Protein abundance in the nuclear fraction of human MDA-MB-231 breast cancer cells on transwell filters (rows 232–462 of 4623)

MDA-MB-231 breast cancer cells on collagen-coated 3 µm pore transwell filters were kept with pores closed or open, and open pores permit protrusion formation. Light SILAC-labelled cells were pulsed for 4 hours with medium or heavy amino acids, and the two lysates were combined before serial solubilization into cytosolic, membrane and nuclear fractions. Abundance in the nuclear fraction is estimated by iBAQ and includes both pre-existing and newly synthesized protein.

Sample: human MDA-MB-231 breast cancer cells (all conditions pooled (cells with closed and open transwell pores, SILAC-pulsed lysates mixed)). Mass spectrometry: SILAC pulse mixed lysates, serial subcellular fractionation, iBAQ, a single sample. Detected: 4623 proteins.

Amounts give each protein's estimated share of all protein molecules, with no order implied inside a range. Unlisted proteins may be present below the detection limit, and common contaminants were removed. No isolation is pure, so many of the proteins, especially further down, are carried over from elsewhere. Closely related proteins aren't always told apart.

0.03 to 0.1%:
ACTA1/ACTC1/ACTG2/… [P68133]: known location: cytoplasm and cytoskeleton; APEX1 [P27695]: known location: nucleus and nucleolus; API5 [Q9BZZ5]: known location: nucleus and cytoplasm; ATP1A1 [P05023]: known location: cell membrane and basolateral cell membrane; ATP5F1A [P25705]: known location: mitochondrion and cell membrane; ATP5F1B [P06576]: known location: mitochondrion; BAG2 [O95816]; BCAP31 [P51572]: known location: endoplasmic reticulum; CALD1 [Q05682]: known location: cytoplasm and cytoskeleton; CAPZB [P47756]: known location: cytoplasm and cytoskeleton; CD44 [P16070]: known location: cell membrane and cell projection; CD59 [P13987]: known location: cell membrane and secreted; CDC42 [P60953]: known location: cell membrane and cytoplasm; CHTOP [Q9Y3Y2]: known location: nucleus and nucleolus; CLTA [P09496]: known location: cytoplasmic vesicle membrane and membrane; CLTC [Q00610]: known location: cytoplasmic vesicle membrane and membrane; CORO1B [Q9BR76]: known location: cytoplasm and cytoskeleton; CSE1L [P55060]: known location: cytoplasm and nucleus; CSRP1 [P21291]: known location: nucleus; CYCS [P99999]: known location: mitochondrion.
DAZAP1 [Q96EP5]: known location: cytoplasm and nucleus; EEF2 [P13639]: known location: cytoplasm and nucleus; EFTUD2 [Q15029]: known location: nucleus; EIF1 [P41567]: known location: cytoplasm; EIF5A/EIF5AL1 [P63241]: known location: cytoplasm and nucleus; EIF6 [P56537]: known location: cytoplasm and nucleus; EMD [P50402]: known location: nucleus; EZR [P15311]: known location: apical cell membrane and cell projection; FASN [P49327]: known location: cytoplasm and melanosome; FEN1 [P39748]: known location: nucleus and nucleolus; FLNA [P21333]: known location: cytoplasm and cell cortex; FUBP1 [Q96AE4]: known location: nucleus; HMGB1/HMGB1P1 [P09429]: known location: nucleus and chromosome; HNRNPUL2 [Q1KMD3]: known location: nucleus; HP1BP3 [Q5SSJ5]: known location: nucleus and chromosome; HSPA1A [H0YG33]; HSPA9 [P38646]: known location: mitochondrion and nucleus; HSPB1 [P04792]: known location: cytoplasm and nucleus; IKBKE [Q14164]: known location: cytoplasm and nucleus; ITGB1 [P05556]: known location: cell membrane and cell projection.
KPNA2 [P52292]: known location: cytoplasm and nucleus; LSM5 [Q9Y4Y9]: known location: nucleus; LUC7L2/FMC1 [Q9Y383]: known location: nucleus and nucleoplasm; MAPRE1 [Q15691]: known location: cytoplasm and cytoskeleton; NHP2 [Q9NX24]: known location: nucleus and nucleolus; NIBAN2 [Q96TA1]: known location: cytoplasm and cytosol; NOP58 [Q9Y2X3]: known location: nucleus and nucleolus; NT5E [P21589]: known location: cell membrane; NUDT21 [O43809]: known location: nucleus and cytoplasm; NUMA1 [Q14980]: known location: nucleus and nucleoplasm; PDCD6IP [Q8WUM4]: known location: cytoplasm and cytosol; PPP1CA [P62136]: known location: cytoplasm and nucleus; PPP2R1A [P30153]: known location: cytoplasm and nucleus; PRKDC [P78527]: known location: nucleus and nucleolus; PSMA5 [P28066]: known location: cytoplasm and nucleus; PSPC1 [Q8WXF1]: known location: nucleus and nucleolus; RBBP4 [Q09028]: known location: nucleus and chromosome; RBM14 [Q96PK6]: known location: nucleus and nucleolus; RBM8A [Q9Y5S9]: known location: nucleus and cytoplasm; RNPS1 [Q15287]: known location: nucleus and cytoplasm.
RPL21 [P46778]: known location: cytoplasm and cytosol; RPL24 [P83731]: known location: cytoplasm; RPL35A [P18077]: known location: cytoplasm; RPN1 [P04843]: known location: endoplasmic reticulum and melanosome; RPS12 [P25398]: known location: cytoplasm and nucleus; RPS15A [P62244]: known location: cytoplasm and nucleus; RPS16 [P62249]: known location: cytoplasm and nucleus; RPS17 [P08708]: known location: cytoplasm and nucleus; RPS2 [P15880]: known location: cytoplasm and nucleus; RPS4X [P62701]: known location: cytoplasm and nucleus; RPS9 [P46781]: known location: cytoplasm and nucleus; RPSA [P08865]: known location: cell membrane and cytoplasm; SAFB [Q15424]: known location: nucleus; SCD5 [Q86SK9]: known location: endoplasmic reticulum; SERPINH1 [P50454]: known location: endoplasmic reticulum; SF1 [Q15637]: known location: nucleus; SF3A1 [Q15459]: known location: nucleus; SF3A3 [Q12874]: known location: nucleus; SFN [P31947]: known location: cytoplasm and nucleus; SLC2A1 [P11166]: known location: cell membrane and melanosome.
SND1 [Q7KZF4]: known location: cytoplasm and nucleus; SNRPA1 [P09661]: known location: nucleus; SNRPB [P14678]: known location: cytoplasm and cytosol; SNRPC [P09234]: known location: nucleus; SPANXB1 [Q9NS25]: known location: cytoplasm and nucleus; SPTBN1 [Q01082]: known location: cytoplasm and cytoskeleton; SRSF11 [Q05519]: known location: nucleus; TARDBP [Q13148]: known location: nucleus and cytoplasm; TFAM [Q00059]: known location: mitochondrion; TMEM109 [Q9BVC6]: known location: nucleus and endoplasmic reticulum; TOMM34 [Q15785]: known location: cytoplasm and mitochondrion; TUBB8/TUBB8B [Q3ZCM7]: known location: cytoplasm and cytoskeleton; U2AF2 [P26368]: known location: nucleus; UBE2D3/UBE2D2 [P61077]: known location: cell membrane and endosome membrane; VAPA [Q9P0L0]: known location: endoplasmic reticulum and cell membrane; VCP [P55072]: known location: cytoplasm and cytosol; XRCC5 [P13010]: known location: nucleus and nucleolus; ZNF185 [O15231]: known location: cytoplasm and cytoskeleton; ZNF207 [O43670]: known location: nucleus and chromosome.

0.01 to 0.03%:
ACAT1 [P24752]: known location: mitochondrion; ACIN1 [Q9UKV3]: known location: nucleus and nucleoplasm; ACTG1 [P63261]: known location: cytoplasm and cytoskeleton; ACTN1 [P12814]: known location: cytoplasm and cytoskeleton; ALDOA [P04075]: known location: cytoplasm and myofibril; ANXA1 [P04083]: known location: nucleus and cytoplasm; ARCN1 [P48444]: known location: cytoplasm and Golgi; ARF1/ARF3 [P84077]: known location: Golgi and synapse; ARF4 [P18085]: known location: Golgi and membrane; ATP5IF1 [Q9UII2]: known location: mitochondrion; ATP5MK [Q96IX5]: known location: mitochondrion; B2M [P61769]: known location: secreted and cell surface; BCAS2 [O75934]: known location: nucleus and nucleolus; BCLAF1 [Q9NYF8]: known location: cytoplasm and nucleus; BRIX1 [Q8TDN6]: known location: nucleus and nucleolus; BUB3 [O43684]: known location: nucleus and chromosome; CAP1 [Q01518]: known location: cell membrane; CAPRIN1 [Q14444]: known location: cytoplasm and cytoplasmic ribonucleoprotein granule; CCDC124 [Q96CT7]: known location: cytoplasm and cytoskeleton.
CDC5L [Q99459]: known location: nucleus and cytoplasm; CDK1 [P06493]: known location: nucleus and cytoplasm; COPZ1 [P61923]: known location: cytoplasm and Golgi; CPSF6 [Q16630]: known location: nucleus and nucleoplasm; CPSF7 [Q8N684]: known location: nucleus and cytoplasm; CREB1 [P16220]: known location: nucleus; CS [O75390]: known location: mitochondrion; CSTF2 [P33240]: known location: nucleus; DCTN2 [Q13561]: known location: cytoplasm and cytoskeleton; DDX3X/DDX3Y [O00571]: known location: cell membrane and nucleus; DENR [O43583]: known location: cytoplasm; DHX15 [O43143]: known location: nucleus and nucleolus; DKC1 [O60832]: known location: nucleus and nucleolus; DPY30 [Q9C005]: known location: nucleus and Golgi; DYNC1H1 [Q14204]: known location: cytoplasm and cytoskeleton; EBNA1BP2 [Q99848]: known location: nucleus and nucleolus; ECI2 [O75521]: known location: mitochondrion and peroxisome; EDF1 [O60869]: known location: cytoplasm and nucleus; EEF1B2 [P24534].
EIF2S1 [P05198]: known location: cytoplasm and stress granule; FLNB [O75369]: known location: cytoplasm and cell cortex; FLOT1 [O75955]: known location: cell membrane and endosome; FLOT2 [Q14254]: known location: cell membrane and membrane; FTSJ3 [Q8IY81]: known location: nucleus and nucleolus; G3BP1 [Q13283]: known location: cytoplasm and cytosol; GNAI2 [P04899]: known location: cytoplasm and cytoskeleton; GNB2 [P62879]: known location: cytoplasm and perinuclear region; GNG12 [Q9UBI6]: known location: cell membrane; GNL3 [Q9BVP2]: known location: nucleus and nucleolus; H1-10 [Q92522]: known location: nucleus and chromosome; H2AC21 [Q8IUE6]: known location: nucleus and chromosome; HDAC2 [Q92769]: known location: nucleus and cytoplasm; HMGA2 [P52926]: known location: nucleus; HMGB3 [O15347]: known location: nucleus and chromosome; HSP90B1 [P14625]: known location: endoplasmic reticulum and sarcoplasmic reticulum lumen; HSPD1 [P10809]: known location: mitochondrion; KRR1 [Q13601]: known location: nucleus and nucleolus; LSM8 [O95777]: known location: nucleus.
LYAR [Q9NX58]: known location: nucleus and nucleolus; MAGOHB [Q96A72]: known location: nucleus; MANF [P55145]: known location: secreted and endoplasmic reticulum; MMGT1 [Q8N4V1]: known location: endoplasmic reticulum and Golgi; MRTO4 [Q9UKD2]: known location: nucleus and nucleolus; MYO1C [O00159]: known location: cytoplasm and nucleus; NAP1L1 [P55209]: known location: nucleus and melanosome; NDRG1 [Q92597]: known location: cytoplasm and cytosol; NEDD8 [Q15843]: known location: nucleus; NOLC1 [Q14978]: known location: nucleus and nucleolus; NOP2 [P46087]: known location: nucleus and nucleolus; PA2G4 [Q9UQ80]: known location: cytoplasm and nucleus; PABPC1 [P11940]: known location: cytoplasm and stress granule; PAK2 [Q13177]: known location: cytoplasm and nucleus; PAWR [Q96IZ0]: known location: cytoplasm and nucleus; PCBP2 [Q15366]: known location: nucleus and cytoplasm; PDAP1 [Q13442]; PDIA6 [Q15084]: known location: endoplasmic reticulum and cell membrane; PDLIM7 [Q9NR12]: known location: cytoplasm and cytoskeleton.
PHF5A [Q7RTV0]: known location: nucleus; PNN [Q9H307]: known location: nucleus and cell junction; PSMC1 [P62191]: known location: cytoplasm and nucleus; PSMC2 [P35998]: known location: cytoplasm; PSMC6 [P62333]: known location: cytoplasm and nucleus; PSMD11 [O00231]: known location: nucleus and cytoplasm; PTRH2 [Q9Y3E5]: known location: mitochondrion; PUF60 [Q9UHX1]: known location: nucleus; RANGAP1 [P46060]: known location: cytoplasm and nucleus; RBM25 [P49756]: known location: nucleus and cytoplasm; RBM39 [Q14498]: known location: nucleus; RPL28 [P46779]: known location: cytoplasm; RPS10 [P46783]: known location: cytoplasm and nucleus; RPS18 [P62269]: known location: cytoplasm; RPS23 [P62266]: known location: cytoplasm and cytosol; RPS3 [P23396]: known location: cytoplasm and nucleus; RRBP1 [Q9P2E9]: known location: endoplasmic reticulum; RTRAF [Q9Y224]: known location: nucleus and cytoplasm; RUVBL1 [Q9Y265]: known location: nucleus and nucleoplasm.
RUVBL2 [Q9Y230]: known location: nucleus and nucleoplasm; S100A11 [P31949]: known location: cytoplasm and nucleus; SEC22B [O75396]: known location: endoplasmic reticulum and Golgi; SEC61B [P60468]: known location: endoplasmic reticulum; SF3B1 [O75533]: known location: nucleus; SF3B3 [Q15393]: known location: nucleus; SF3B6 [Q9Y3B4]: known location: nucleus; SLC25A6 [P12236]: known location: mitochondrion and membrane; SLC3A2 [P08195]: known location: apical cell membrane and cell membrane; SLIRP [Q9GZT3]: known location: mitochondrion and nucleus; SMC1A [Q14683]: known location: nucleus and chromosome; SMC3 [Q9UQE7]: known location: nucleus and chromosome; SNW1 [Q13573]: known location: nucleus; SNX12 [Q9UMY4]: known location: membrane; SNX3 [O60493]: known location: early endosome and cytoplasmic vesicle; SPTAN1 [Q13813]: known location: cytoplasm and cytoskeleton; SQSTM1 [Q13501]: known location: cytoplasmic vesicle and autophagosome; SRP9 [P49458]: known location: cytoplasm; SRSF5 [Q13243]: known location: nucleus.
SSR3 [Q9UNL2]: known location: endoplasmic reticulum; SSR4 [P51571]: known location: endoplasmic reticulum; SYNCRIP [O60506]: known location: cytoplasm and microsome; TAF15 [Q92804]: known location: nucleus and cytoplasm; THRAP3 [Q9Y2W1]: known location: nucleus and nucleoplasm; TMEM43 [Q9BTV4]: known location: endoplasmic reticulum and nucleus; TPM4 [P67936]: known location: cytoplasm and cytoskeleton; TPR [P12270]: known location: nucleus and nuclear pore complex; TUBA1C [Q9BQE3]: known location: cytoplasm and cytoskeleton; TUFM [P49411]: known location: mitochondrion; U2AF1 [Q01081]: known location: nucleus; UBE2M [P61081]; UBE2N/UBE2NL [P61088]: known location: nucleus and cytoplasm; UQCRH [P07919]: known location: mitochondrion; VAPB [O95292]: known location: endoplasmic reticulum; VASP [P50552]: known location: cytoplasm and cytoskeleton; YWHAG [P61981]: known location: cytoplasm and cytosol; YWHAH [Q04917].